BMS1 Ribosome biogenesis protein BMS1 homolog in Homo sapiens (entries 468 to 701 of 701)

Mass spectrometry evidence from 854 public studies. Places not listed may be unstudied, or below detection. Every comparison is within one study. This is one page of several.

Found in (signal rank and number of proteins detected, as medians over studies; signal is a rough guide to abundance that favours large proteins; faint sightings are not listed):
• iPSC-derived astrocytes (Homo sapiens with JC polyomavirus) — no. 3700 of 7600 (1 study)
• intracellular in epithelial cells (Pseudomonas aeruginosa with Homo sapiens) — no. 2700 of 4200 (1 study)
• iPSC-derived microglia — no. 3500 of 6700 (2 studies, 3000 to 4000)
• choroid plexus organoids — no. 3400 of 6300 (1 study)
• cerebral organoids — no. 3500 of 6800 (5 studies, 2600 to 4600)
• exocrine pancreas — no. 3500 of 6700 (1 study)
• HCT-15 cells — no. 3200 of 5400 (1 study)
• tonsil — no. 3100 of 5000 (1 study)
• induced hepatocytes — no. 3400 of 5900 (1 study)
• thoracic aorta — no. 3600 of 6800 (1 study)
• hepatocytes — no. 3200 of 5200 (2 studies, 3100 to 3200)
• coronary artery endothelial cells — no. 3100 of 4800 (1 study)
• pancreatic stroma — no. 3300 of 5300 (1 study)
• KURAMOCHI cells — no. 3200 of 5100 (1 study)
• OECM-1 cells — no. 3700 of 6700 (1 study)
• intestinal epithelial cell monolayers — no. 3300 of 5500 (1 study)
• leukemic stem/progenitor cells — no. 4000 of 7800 (1 study)
• aortic smooth muscle cells — no. 3300 of 5300 (1 study)
• lung — no. 4500 of 9800 (2 studies, 3900 to 5200)
• cardiac organoids — no. 3800 of 6600 (1 study)
• jejunal enteroids — no. 3800 of 6700 (1 study)
• SK-MEL-239 cells — no. 3200 of 4700 (1 study)
• IMR-90 cells — no. 4100 of 7500 (1 study)
• pancreatic tumor — no. 4300 of 8200 (2 studies, 4300 to 4400)
• double-positive cells — no. 3600 of 5800 (1 study)
• liver — no. 3800 of 6200 (2 studies, 3000 to 4600)
• neurons — no. 3700 of 5800 (1 study)
• pancreatic neuroendocrine neoplasm — no. 4100 of 7000 (1 study)
• esophagus — no. 3800 of 5900 (2 studies, 3500 to 4100)
• telencephalic organoids — no. 3800 of 5900 (1 study)
• transplanted colon organoids — no. 4200 of 6700 (1 study)
• pancreas — no. 4000 of 6200 (1 study)
• iPSC-derived retinal pigment epithelium — no. 4500 of 7600 (1 study)
• retinal pigment epithelium — no. 4400 of 7100 (1 study)
• mammary xenograft tumor (Homo sapiens with Mus musculus) — no. 4700 of 8100 (1 study)
• pancreatic islets — no. 4400 of 6900 (1 study)
• synovial fibroblasts — no. 4100 of 6000 (1 study)
• microglia — no. 4700 of 7200 (1 study)
• iPSC-derived dopaminergic neurons — no. 5200 of 8800 (1 study)
• articular chondrocytes — no. 4900 of 7200 (1 study)
• head and neck squamous cell carcinoma tumor — no. 5700 of 9200 (1 study)

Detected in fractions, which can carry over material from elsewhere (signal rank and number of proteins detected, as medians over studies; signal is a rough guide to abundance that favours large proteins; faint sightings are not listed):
• H1299 cells, nuclear inclusions — no. 130 of 3300 (1 study)
• Huh7 cells, nucleus — no. 180 of 4200 (1 study)
• HCT116 cells, nucleoli — no. 94 of 970 (1 study)
• RPE1 cells, chromatin — no. 280 of 4600 (1 study)
• HEK293 cells, chromatin — no. 380 of 4500 (1 study)
• KBM-7 cells, chromatin — no. 360 of 3200 (1 study)
• HL-60 cells, nucleus — no. 250 of 1300 (1 study)
• fibroblasts, nucleus (Homo sapiens with Murine respirovirus) — no. 560 of 6600 (1 study)
• fibroblasts, nucleus — no. 560 of 6600 (1 study)
• U2OS cells, microtubule-enriched residue — no. 370 of 2800 (1 study)
• HEK293 cells, Sarkosyl-soluble fraction — no. 450 of 3300 (1 study)
• naive pluripotent stem cells, chromatin — no. 640 of 5600 (1 study)
• HCT116 cells, nucleus — no. 500 of 3100 (4 studies, 170 to 710)
• HEK293 cells, nucleoplasm — no. 520 of 3400 (1 study)
• metastatic melanoma tissue, extracellular vesicles — no. 710 of 6000 (1 study)
• foreskin fibroblasts, nucleus — no. 620 of 4500 (1 study)
• U2OS cells, chromatin — no. 620 of 4400 (2 studies, 260 to 970)
• RPMI 8226 cells, cell surface — no. 620 of 3400 (1 study)
• RPE1 cells, DNA-protein cross-links — no. 500 of 2200 (1 study)
• U2OS cells, nucleus — no. 600 of 3100 (1 study)
• HEK293T cells, SEC61b-positive ER membrane vesicles — no. 460 of 1700 (1 study)
• HEK293T cells, microsomes — no. 990 of 5600 (1 study)
• AMO-1 cells, cell surface — no. 800 of 3300 (1 study)
• SK-BR-3 cells, membranes — no. 710 of 2500 (1 study)
• iPSC-derived cardiac fibroblast matrix, decellularized extracellular matrix — no. 1300 of 5700 (1 study)
• engineered vascular tissue, ECM-enriched extract (guanidine) — no. 1700 of 7800 (1 study)
• NGP cells, plasma membrane — no. 1500 of 5500 (1 study)
• IMR-90 cells, insoluble fraction — no. 2100 of 7300 (1 study)

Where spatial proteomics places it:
• nucleus — U2OS cells, NCI-H1568 cells, NCI-H1975 cells, NCI-H2009 cells, NCI-H727 cells, Flp-In 293 cells, SGBS adipocytes, iNeurons, HCT116 cells, CFBE41o- cells

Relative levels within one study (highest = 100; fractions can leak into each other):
• pleura cancer cell lines 100, biliary tract cancer cell lines 89, upper aerodigestive tract cancer cell lines 75, esophagus cancer cell lines 69, down to autonomic ganglia cancer cell lines 37
• RKO cells 100, induced pluripotent stem cells 85, HT-29 cells 55
• KYSE-270 cells 100, SU.86.86 cells 53, TT cells 29, COR-L24 cells 24
• induced pluripotent stem cells 100, iPSC-derived endothelial cells 19, HUVEC 15
• HCT116 cells 100, U2OS cells 89, HEK293T cells 74, RPE1 cells 45
• HepG2 cells 100, HLF cells 78, HuH-6 cells 74, HLE cells 62, down to SNU-387 cells 24
• MIA PaCa-2 cells 100, PANC-1 cells 96, HPAC cells 67, AsPC-1 cells 67, down to Panc 10.05 cells 27
• HepG2 cells 100, HLF cells 77, Huh-6 cells 74, HLE cells 62, down to SNU-387 cells 23
• astrocytes 100, GIN28 cells 86, GIN8 cells 69, GIN31 cells 44
• A2780 cells 100, ES-2 cells 92, IGROV1 cells 92, NIH:OVCAR-3 cells 84, down to KURAMOCHI cells 34
• fractions of neural stem cells: nucleus 100, cytosol 46, whole 41

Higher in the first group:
• EBV infection (2 days) vs uninfected [primary B cells isolated from human peripheral blood and cultured]: 1.7× (n=3)
• EBV infection (4 days) vs uninfected [primary B cells isolated from human peripheral blood and cultured]: 1.8× (n=3)
• EBV infection (7 days) vs uninfected [primary B cells isolated from human peripheral blood and cultured]: 1.6× (n=3)
• EBV infection (14 days) vs uninfected [primary B cells isolated from human peripheral blood and cultured]: 1.3× (n=3)
• 50 µM morphine (24 h) vs untreated [primary human brain microvascular endothelial cells grown in culture]: 1.6× (n=3)
• colon tumour vs non-tumour mucosa [extracellular vesicles isolated from the interstitium of human colon tissue]: 3.8× (n=10)
• colorectal cancer tumor vs adjacent normal tissue [colon tissue from colorectal cancer patients]: 2.1× (n=45)
• invasive carcinoma vs FOXJ1-negative epithelium [laser-microdissected epithelial cells from human fallopian tube lesions and high-grade serous carcinoma]: 1.7× (n=6)
• HCMV infection (72 h) vs mock, in wild-type cells [human HFF-1 foreskin fibroblasts]: 1.5× (n=4)
• 50 µM mitragynine (24 h) vs DMSO vehicle [human HT-29 colorectal adenocarcinoma cells]: 1.8× (n=5)
• MERS-CoV infection (24 h) vs mock [human Huh7 hepatoma cells]: 1.4× (n=3)
• iPSC 201B7 vs parental dermal fibroblasts [human induced pluripotent stem cells 201B7 vs human dermal fibroblasts HDF1388 in culture]: 3.7× (n=3)
• stimulation (anti-CD3/CD28, IL-12, IL-18, 18 h) vs IL-2 only [IL-2 expanded human MAIT cells isolated from blood and cultured]: 1.7× (n=4)
• ALKAL2 with lorlatinib vs ALKAL2 alone, 24 h [human NB1 neuroblastoma cells]: 1.5× (n=2)
• 12 h after enzymatic dissociation vs undissociated monolayer [human induced pluripotent stem cell-derived retinal pigment epithelium monolayers]: 1.5× (n=3)
• 48 h after enzymatic dissociation vs undissociated monolayer [human induced pluripotent stem cell-derived retinal pigment epithelium monolayers]: 1.9× (n=3)
• TBXT-inhibiting DARPin D4 vs control DARPin E3_5, both with non-targeting sgRNA [human UM-Chor1 chordoma cells expressing Cas9]: 1.8× (n=3)

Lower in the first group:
• 22Rv1 prostate cancer cells vs benign RWPE-1 cells, both in MEM [human 22Rv1 prostate cancer cells vs human RWPE-1 benign prostate epithelial cells]: 1.6× (n=3)
• PR8 virus with NS1 F103/M106 infection vs mock [human A549 cells]: 1.9× (n=6)
• osteogenic induction for 14 days vs growth medium (day 0), mock control cells [human ASC/TERT1 adipose-derived mesenchymal stem cells carrying an empty vector]: 1.5× (n=3)
• osteogenic induction for 14 days vs growth medium (day 0), control shRNA cells [human ASC/TERT1 adipose-derived mesenchymal stem cells carrying a control shRNA vector]: 1.6× (n=3)
• 24 h after induction vs uninduced, both DMSO vehicle [chromatin fraction of human BLaER1 cells]: 2.2× (n=3)
• BT-549 triple-negative breast cancer cells vs non-tumorigenic MCF-10A cells [human BT-549 breast cancer cells vs human MCF-10A breast epithelial cells]: 1.6× (n=9)
• day 25 vs day 0 of differentiation [human cerebral organoids derived from stem cells]: 1.3× (n=4)
• day 43 vs day 0 of differentiation [human cerebral organoids derived from stem cells]: 1.6× (n=4)
• day 70 vs day 0 of differentiation [human cerebral organoids derived from stem cells]: 1.7× (n=4)
• day 120 vs day 0 of differentiation [human cerebral organoids derived from stem cells]: 1.5× (n=4)
• 1% O2 vs 20% O2 for 7 days [primary human coronary artery endothelial cells cultured for 7 days]: 1.7× (n=5)
• cortical organoids (IDMA medium) vs undifferentiated iPSCs [10-week cortical organoids differentiated from human induced pluripotent stem cells vs human induced pluripotent stem cells (UCLiOO017-A-1 line)]: 32× (n=3)
• cortical organoids (BrainPhys medium) vs undifferentiated iPSCs [10-week cortical organoids differentiated from human induced pluripotent stem cells vs human induced pluripotent stem cells (UCLiOO017-A-1 line)]: 28× (n=3)
• 14 days of differentiation (PBS) vs undifferentiated [human neural stem cells differentiated in culture for 14 days vs human neural stem cells in culture]: 2× (n=3)
• embryoid bodies vs iPSCs [embryoid bodies differentiated from human hi12 iPSCs vs human hi12 induced pluripotent stem cells]: 1.3× (n=3)
• embryoid body differentiation vs undifferentiated stem cells [embryoid bodies differentiated from human H9 embryonic stem cells vs human H9 embryonic stem cells]: 1.3× (n=3)
• embryoid body differentiation vs undifferentiated stem cells [embryoid bodies differentiated from human HS980 embryonic stem cells vs human HS980 embryonic stem cells]: 1.3× (n=3)
• polychromatophilic stage vs late basophilic stage [FACS-sorted erythroid cells from in vitro differentiation of human CD34+ hematopoietic stem and progenitor cells]: 1.6× (n=4)
• orthochromatic stage vs polychromatophilic stage [FACS-sorted erythroid cells from in vitro differentiation of human CD34+ hematopoietic stem and progenitor cells]: 1.8× (n=4)
• HSV-1 infection 36 h vs 0 h [human gingival fibroblasts cultured in vitro]: 1.7× (n=3)
• HSV-1 infection 48 h vs 0 h [human gingival fibroblasts cultured in vitro]: 1.7× (n=3)
• HSV-1 infection 72 h vs 0 h [human gingival fibroblasts cultured in vitro]: 1.6× (n=3)
• CSC-enriched spheroids in serum-free 3D culture vs adherent parental cells in serum-containing medium [human HCT116 colorectal cancer cells]: 3.2× (n=3)
• Httex1 72Q vs Httex1 16Q [urea-soluble insoluble fraction of human HEK293 cells transfected with huntingtin exon 1 constructs]: 1.7× (n=3)
• doxycycline induction of GFP-TDP-43 wild type vs uninduced [human HEK-293 cells with a doxycycline-inducible GFP-TDP-43 wild type transgene]: 1.5× (n=4)
• chronic heat stress 39 °C for 4 days vs 37 °C, Hsp90α knockout [human HEK293T cells]: 2.2× (n=3)
• chronic heat stress 39 °C for 4 days vs 37 °C, Hsp90β knockout [human HEK293T cells]: 1.8× (n=3)
• cysteine-free medium vs complete medium (24 h) [human HEK293T cells]: 2.8× (n=4)
• 14 days on 3D PDMS scaffolds vs day 0 [CD34-positive hematopoietic stem cells from mobilized peripheral blood of healthy donors, expanded in vitro]: 1.5× (n=4)
• follistatin vs untreated [human embryonic stem cell-derived skeletal muscle myotubes (GENEA016 line) differentiated in culture]: 1.7× (n=3)
• miR-940 overexpression vs control pre-miR transfection [human HT-1080 fibrosarcoma cells]: 1.8× (n=4)
• day 7 vs day 0 of differentiation [human imBMEP-A immortalized bone marrow erythroid progenitor cells]: 14× (n=8)
• DMAG-17 (3 days) vs untreated [proliferative early-passage human IMR90 lung fibroblasts]: 1.6× (n=3)
• induced hepatocytes vs iPSCs, both control [induced hepatocytes differentiated from human iPSCs in culture vs human induced pluripotent stem cells]: 2.6× (n=5)
• Ngn2-induced neurons (18 days) vs hiPSCs [human hiPSC-derived Ngn2-induced neurons vs human hiPSCs]: 3.1× (n=2)
• day 1 vs day 0 of neuronal differentiation [H9 human embryonic stem cells differentiating into induced neurons by NGN2 induction]: 1.3× (n=2)
• day 2 vs day 0 of neuronal differentiation [H9 human embryonic stem cells differentiating into induced neurons by NGN2 induction]: 1.5× (n=2)
• day 4 vs day 0 of neuronal differentiation [H9 human embryonic stem cells differentiating into induced neurons by NGN2 induction]: 1.6× (n=2)
• day 6 vs day 0 of neuronal differentiation [H9 human embryonic stem cells differentiating into induced neurons by NGN2 induction]: 1.7× (n=2); this study has 3 more such comparisons
• 9 days of differentiation vs undifferentiated iPSCs [human iPSC-derived NGN2-induced glial-free excitatory neurons (igNeurons) differentiated from iPSCs]: 8.4× (n=3)
• day 21 vs day 15 of differentiation [human iPSC-derived NGN2-induced glial-free excitatory neurons (igNeurons) differentiated from iPSCs]: 2.5× (n=3)
• day 40 neurons vs undifferentiated iPSCs [human iPSC-derived NGN2-induced glial-free excitatory neurons (igNeurons) differentiated from iPSCs]: quantified only in iPSC day 0 (n=3)
• day 7 of neuronal induction vs undifferentiated iPSCs [human iPSC-derived cells carrying doxycycline-inducible NGN2, cultured feeder-free]: 2.1× (n=3)
• day 14 of neuronal induction vs undifferentiated iPSCs [human iPSC-derived cells carrying doxycycline-inducible NGN2, cultured feeder-free]: 1.9× (n=3)
• day 60 vs day 5 of maturation, wild type [human iPSC-derived cardiomyocytes]: 7.7× (n=3)
• day 60 vs day 5 of maturation, cTnC D65A mutant [human iPSC-derived cardiomyocytes]: 3.4× (n=3)
• iPSC-derived endothelial cells (day 21) vs undifferentiated iPSCs [human iPSC-derived endothelial cells vs human induced pluripotent stem cells]: 4.1× (n=3)
• day 17 of differentiation vs day 0 [human induced pluripotent stem cells differentiated into keratinocytes in culture]: 2.8× (n=5)
• day 7 of neuronal differentiation vs undifferentiated iPSCs [human KOLF2.1J iPSCs differentiated into neurons in culture]: 2.1× (n=5)
• day 10 of neuronal differentiation vs undifferentiated iPSCs [human KOLF2.1J iPSCs differentiated into neurons in culture]: 3.6× (n=5)
• day 14 of neuronal differentiation vs undifferentiated iPSCs [human KOLF2.1J iPSCs differentiated into neurons in culture]: 3.5× (n=5)
• day 21 of neuronal differentiation vs undifferentiated iPSCs [human KOLF2.1J iPSCs differentiated into neurons in culture]: 4.1× (n=5)
• day 28 of neuronal differentiation vs undifferentiated iPSCs [human KOLF2.1J iPSCs differentiated into neurons in culture]: 6.2× (n=5)
• day 13 of differentiation vs day 0 iPSCs [human Ff-I01 iPSCs differentiated into hepatocyte-like cells in 2D culture]: 1.3× (n=3)
• day 17 of differentiation vs day 0 iPSCs [human Ff-I01 iPSCs differentiated into hepatocyte-like cells in 2D culture]: 1.6× (n=2)
• day 21 of differentiation vs day 0 iPSCs [human Ff-I01 iPSCs differentiated into hepatocyte-like cells in 2D culture]: 1.8× (n=3)
• apical-out suspension culture vs Matrigel culture, both in differentiation medium for 6 days [human jejunal enteroids derived from adult stem cells]: 4.7× (n=4)
• ATP6V1E1 knockdown vs non-targeting control [lysosomes isolated by Lyso-IP from human K562 CRISPRi cells (total lysosomal extract)]: 2.1× (n=3)
• 10 nM R1881 vs ethanol vehicle [human LNCaP cells grown in charcoal-stripped serum medium]: 1.6× (n=3)
• day 15 of differentiation vs day 0, wild type [human LUHMES cells differentiated towards neurons in culture]: 3.7× (n=3)
• TGF-β1 (10 days) vs untreated [human MCF10A cells]: 1.5× (n=2)
• long-term estrogen-deprived (LTED) cells in their own estrogen-free medium vs parental cells in normal medium [human MCF7 breast cancer cells]: 1.8× (n=3)
• long-term estrogen deprivation vs parental regular medium [human MCF7 breast cancer cells]: 1.9× (n=3)
• palbociclib (7 days) vs DMSO, in serum-containing medium [human MDA-MB-231 breast cancer cells]: 2.2× (n=2)
• palbociclib (7 days) vs DMSO, serum-free medium for the last 24 h [human MDA-MB-231 breast cancer cells]: 1.7× (n=3)
• BMH-21 (18 h) vs untreated [human MDA-MB-231 breast cancer cells]: 1.9× (n=5)
• MDA-MB-231 triple-negative breast cancer cells vs non-tumorigenic MCF-10A cells [human MDA-MB-231 breast cancer cells vs human MCF-10A breast epithelial cells]: 2.2× (n=9)
• day 21 neural stem cells vs day 0 iPSCs [3D neural stem cell spheroids derived from human SBAD2 iPSCs by neural induction vs human SBAD2 induced pluripotent stem cells]: quantified only in hiPSC D0 (n=5)
• wheldone (1 µM, 24 h) vs DMSO [human OV231 ovarian cancer cells]: 1.9× (n=3)
• wheldone (1 µM, 24 h) vs DMSO [human OV81.2 ovarian cancer cells]: 1.6× (n=3)
• wheldone (1 µM, 24 h) vs DMSO [human OVCAR3 ovarian cancer cells]: 1.5× (n=3)
• 5 uM brequinar (24 h) vs DMSO [human PaTu-8902 pancreatic cancer cells]: 1.8× (n=3)
• 500 nM brequinar (7 days) vs DMSO [human PaTu-8902 pancreatic cancer cells]: 2.7× (n=3)
• 5 uM brequinar (7 days) vs DMSO [human PaTu-8902 pancreatic cancer cells]: 3.8× (n=3)
• 5 uM brequinar (24 h) vs DMSO [human PaTu-8988T pancreatic cancer cells]: 2.1× (n=3)
• day 3 vs day 0 of neuronal induction, 2D culture [human ReNcell neural stem cells differentiated into neurons]: 1.5× (n=2)
• day 8 vs day 0 of neuronal induction, 2D culture [human ReNcell neural stem cells differentiated into neurons]: 2.3× (n=2)
• day 18 vs day 0 of neuronal induction, 2D culture [human ReNcell neural stem cells differentiated into neurons]: 2.3× (n=2)
• day 3 vs day 0 of neuronal induction, 3D culture [human ReNcell neural stem cells differentiated into neurons]: 1.6× (n=2); this study has 2 more such comparisons
• palbociclib 6 days vs 2 days [human RPE1 cells arrested in G1 with palbociclib]: 1.4× (n=3)
• palbociclib alone (enlarged) vs palbociclib plus Torin1 for 6 days [human RPE1 cells arrested in G1 with palbociclib]: 1.4× (n=3)
• 6 h recovery vs no recovery after 1.75 mM formaldehyde, wild type [DNA-cross-linked proteins purified (PxP) from human RPE1 cells]: 4.6× (n=3)
• 6 h recovery vs no recovery after 1.75 mM formaldehyde, CSB knockout [DNA-cross-linked proteins purified (PxP) from human RPE1 cells]: 5.5× (n=3)
• differentiated vs undifferentiated, wild type [human SH-SY5Y neuroblastoma cells]: 1.8× (n=3)
• retinoic acid then retinoic acid plus TPA in 3% FBS for 6 days vs undifferentiated [human SH-SY5Y neuroblastoma cells]: 1.6× (n=3)
• oxaliplatin vs untreated, both with scramble siRNA [human SW620 colorectal cancer cells]: quantified only in siScramble (n=3)
• oxaliplatin vs untreated, both with OGT knockdown [human SW620 colorectal cancer cells]: quantified only in siOGT (n=3)
• MVA infection (12 h) vs mock-infected (12 h) [PMA-differentiated human THP-1 macrophages]: 1.4× (n=2)
• MVA infection with cytosine arabinoside (12 h) vs mock-infected (12 h) [PMA-differentiated human THP-1 macrophages]: 1.4× (n=2)
• PMA-differentiated M0 macrophages vs undifferentiated THP-1 monocytes [PMA-differentiated human THP-1 macrophages vs human THP-1 cells]: 1.6× (n=3)
• lytic reactivation vs latent, both UV-crosslinked [XRNAX interphase extracts from KSHV-infected human TREx-BCBL1-RTA cells]: 2.3× (n=2)
• DON vs untreated [human U1 promonocytic cells latently infected with HIV-1]: 1.9× (n=3)
• DON plus prostratin vs untreated [human U1 promonocytic cells latently infected with HIV-1]: 1.9× (n=3)
• DON vs untreated [human U937 promonocytic cells]: 2× (n=3)
• DON plus prostratin vs untreated [human U937 promonocytic cells]: 2.1× (n=3)
• aging vs control [human WI-38 fibroblast cells]: 2.2×

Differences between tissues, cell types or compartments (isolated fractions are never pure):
• embryonal carcinoma cells vs foreskin fibroblasts [Homo sapiens]: quantified only in EC cells (n=3)
• nucleus vs cytosol, resting cells [Homo sapiens CD4+ T cells]: 7.4× higher (n=3)
• nucleus vs cytoplasm in mock-infected cells [Homo sapiens cultured cells]: 170× higher (n=4)
• embryonic stem cells vs foreskin fibroblasts [Homo sapiens]: quantified only in hESCs (n=3)
• fibroblasts vs iPSCs [Homo sapiens]: 1.5× lower (n=3)
• foreskin fibroblasts vs H9 embryonic stem cells [Homo sapiens]: 1.5× lower (n=3)
• foreskin fibroblasts vs HS980 embryonic stem cells [Homo sapiens]: 1.5× lower (n=3)
• nuclear vs cytoplasmic fraction, mock-infected [Homo sapiens foreskin fibroblasts]: quantified only in Nucleus mock (n=3)
• HCT116 vs HCT15 cells, both with BSA vehicle [Homo sapiens]: 2× higher (n=6)
• nuclear fraction vs cytoplasmic fraction [Homo sapiens HEK293F cells]: quantified only in nucleus input (n=4)
• microsomes vs cell lysate [human HEK293T cells expressing cleavable epitope-tagged REEP5]: 1.6× higher (n=3)
• HepG2 cells vs PH5CH hepatocytes [Homo sapiens]: 1.8× higher (n=3)
• HT-29 cells vs iPSCs [Homo sapiens]: 1.5× lower (n=3)
• HUVECs vs iPSCs [Homo sapiens]: 4.3× lower (n=3)
• KURAMOCHI vs OVSAHO cells [Homo sapiens]: 1.9× lower (n=6)
• KURAMOCHI vs NIHOVCAR3 cells [Homo sapiens]: 2.4× lower (n=6)
• KURAMOCHI vs CAOV3 cells [Homo sapiens]: 2.2× lower (n=6)
• liver sinusoidal endothelial cells vs hepatocytes [Homo sapiens]: 2.8× higher (n=3)
• nucleus vs whole cell input [human neural stem cells]: 2.4× higher (n=4)
• nucleus vs cytosol [human neural stem cells]: 2.2× higher (n=4)

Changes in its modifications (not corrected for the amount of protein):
• K1028 acetylation (Q14692): HDAC3 knockout with catalytically inactive HDAC3 vs wild type [human HAP1 cells]: 1.7× higher (n=3)
• K333 acetylation (Q14692): HDAC3 knockout with catalytically inactive HDAC3 vs wild type [human HAP1 cells]: 1.5× higher (n=3)
• K762 acetylation (Q14692): HDAC3 knockout with catalytically inactive HDAC3 vs wild type [human HAP1 cells]: 1.4× higher (n=3)
• S396 phosphorylation (Q14692): 10% serum (10 min) vs untreated [human DLD-1 cells]: 49× higher (n=4)
• S396 phosphorylation (Q14692): 10% serum (10 min) vs untreated [human HepG2 cells]: 4.6× higher (n=4)
• S396 phosphorylation (Q14692): 10% serum (10 min) vs untreated [human ML-1 cells]: 29× higher (n=4)
• S524 and/or S525 phosphorylation (Q14692): vvDD-IL2 vaccinia virus infection vs mock [human PANC-1 pancreatic carcinoma cells]: 1.6× lower (n=4)
• S552 phosphorylation (Q14692): 30 min anti-IgM stimulation vs unstimulated, both with DMSO solvent [human BL-2 Burkitt lymphoma cells]: 1.3× lower (n=2)
• S552 phosphorylation (Q14692): calcium ionophore-derived EVs (30 min) vs PBS [human HMEC-1 microvascular endothelial cells]: 1.5× higher (n=3)
• S552 phosphorylation (Q14692): cisplatin for 24 h vs untreated, V5-CT45 cells [human OVCAR5 ovarian cancer cells]: quantified only in CT45 untreated (n=4)
• S552 phosphorylation (Q14692): LB-100 (4 µM, 12 h) vs untreated [human SW-480 colorectal adenocarcinoma cells]: 1.6× higher (n=4)
• S552 phosphorylation (Q14692): ionizing irradiation vs untreated, urea lysis [human U2OS osteosarcoma cells]: 1.6× lower (n=3)
• S624 phosphorylation (Q14692): cisplatin for 24 h vs untreated, V5-CT45 cells [human OVCAR5 ovarian cancer cells]: 4.3× higher (n=4)
• S625 phosphorylation (Q14692): vvDD-IL2 vaccinia virus infection vs mock [human PANC-1 pancreatic carcinoma cells]: 1.6× lower (n=4)
• S639 phosphorylation (Q14692): cisplatin for 24 h vs untreated, V5 control cells [human OVCAR5 ovarian cancer cells]: 2.4× lower (n=4)
• S639 phosphorylation (Q14692): cisplatin for 24 h vs untreated, V5-CT45 cells [human OVCAR5 ovarian cancer cells]: 2.6× lower (n=4)
• S639 phosphorylation (Q14692): 2 µM rosiglitazone vs solvent control [differentiated human SGBS adipocytes at day 12]: 3.3× higher (n=4)
• S820 phosphorylation (Q14692): 30 min anti-IgM stimulation vs unstimulated, both with DMSO solvent [human BL-2 Burkitt lymphoma cells]: 1.4× lower (n=2)
• T800 phosphorylation (Q14692): copanlisib (24 h) vs vehicle control (24 h) [human pancreatic ductal adenocarcinoma cells]: 1.9× lower (n=3)
• T800 phosphorylation (Q14692): copanlisib plus subasumstat (24 h) vs vehicle control (24 h) [human pancreatic ductal adenocarcinoma cells]: 1.9× lower (n=3)